Caenorhabditis elegans Ribonuclease P protein subunit p30 (CELE_H35B03.2) [V6CJB4]

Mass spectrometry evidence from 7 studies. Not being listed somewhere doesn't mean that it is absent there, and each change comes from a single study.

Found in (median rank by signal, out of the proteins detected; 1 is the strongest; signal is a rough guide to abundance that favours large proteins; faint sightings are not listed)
- gonad  rank 1200 of 2500 (1 study)
- whole animal  rank 2400 of 5500 (2 studies, 1300 to 3500)
- whole organism  rank 3300 of 5300 (1 study)

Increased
- day 15 vs day 1 of adulthood, wild type, in whole adult C. elegans worms: 2.5-fold (n=4)
- tif-1A RNAi vs control RNAi at adult day 12, in whole adult Caenorhabditis elegans worms fed E. coli HT115: 1.8-fold (n=5)
- ncl-1 RNAi vs control RNAi at adult day 6, in whole adult Caenorhabditis elegans worms fed E. coli HT115: 2.4-fold (n=5)
- ncl-1 RNAi vs control RNAi at adult day 12, in whole adult Caenorhabditis elegans worms fed E. coli HT115: 3-fold (n=5)
- 200 µg/mL silica nanoparticles vs water mock control, in whole 4-day-old adult Caenorhabditis elegans EG1285 unc-47p::GFP GABAergic reporter worms: 2-fold (n=6)

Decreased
- adult day 12 vs adult day 2, both control RNAi, in whole adult Caenorhabditis elegans worms fed E. coli HT115: 1.7-fold (n=5)

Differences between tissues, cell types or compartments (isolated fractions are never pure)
- gonad vs intestine, tissue pooled from five worms, in Caenorhabditis elegans: 21-fold higher (n=4)